Title: LOC100783163 Polyadenylate-binding protein in Glycine max [I1NH63]

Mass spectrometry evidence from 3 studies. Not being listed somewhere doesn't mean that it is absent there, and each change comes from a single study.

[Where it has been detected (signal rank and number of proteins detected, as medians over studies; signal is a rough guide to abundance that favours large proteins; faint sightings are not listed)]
  radicle  #1400 of 3100 (1 study)
  root  #2300 of 5500 (1 study)
  alternative protein food  #2500 of 4300 (1 study)